== Xenopus laevis tdp1, Tdp1-prov protein ==

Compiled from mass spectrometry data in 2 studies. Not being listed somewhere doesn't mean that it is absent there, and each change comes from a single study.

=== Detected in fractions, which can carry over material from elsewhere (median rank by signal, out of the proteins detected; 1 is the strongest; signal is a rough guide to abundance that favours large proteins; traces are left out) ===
- egg extract, chromatin; #160 of 1100 (2 studies, 120 to 210)

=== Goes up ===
- UV-C irradiated DNA vs untreated DNA — sperm chromatin re-isolated from Xenopus laevis egg extract — 1.8x (n=4)
- UV-C (2000 J/m2) treated vs untreated sperm chromatin, both in mock-depleted extract — chromatin-bound proteins from sperm chromatin incubated in Xenopus laevis egg extract — 3.8x (n=4)